Crisp3 Cysteine-rich secretory protein 3 in Mus musculus [Q03402]

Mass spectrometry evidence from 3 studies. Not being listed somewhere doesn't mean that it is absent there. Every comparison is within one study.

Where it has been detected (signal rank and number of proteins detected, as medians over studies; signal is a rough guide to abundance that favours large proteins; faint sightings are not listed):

  saliva: rank 85 of 2700 (1 study)
  submandibular gland: rank 1000 of 3900 (1 study)

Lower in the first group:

  TLR9 ligand added vs none, in wild-type B cells stimulated with anti-IgM and anti-CD40, in splenic CD23+ B cells from mice, purified and stimulated in vitro: 1.8× (n=4)
  TLR9 ligand added vs none, in Rock1 knockout B cells stimulated with anti-IgM and anti-CD40, in splenic CD23+ B cells from mice, purified and stimulated in vitro: 1.7× (n=4)